Schizosaccharomyces pombe gcv1, Probable aminomethyltransferase, mitochondrial

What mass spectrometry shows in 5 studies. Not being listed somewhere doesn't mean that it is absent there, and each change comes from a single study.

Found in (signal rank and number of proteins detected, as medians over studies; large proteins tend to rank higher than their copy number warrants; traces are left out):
cultured cells; rank 340 of 2400 (3 studies, 200 to 490)

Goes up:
Schizosaccharomyces pombe whole-cell lysates | phosphate-free medium for 4 h vs before starvation | 1.4×
Schizosaccharomyces pombe whole-cell lysates | phosphate-free medium for 8 h vs before starvation | 1.7×
Schizosaccharomyces pombe whole-cell lysates | phosphate-free medium for 12 h vs before starvation | 1.7×
Schizosaccharomyces pombe whole-cell lysates | phosphate-free medium for 24 h vs before starvation | 2×
culture medium of Schizosaccharomyces pombe cells grown in defined synthetic medium for 12 h | phosphate starvation for 12 h vs phosphate-replete medium | 2.5× (n=3)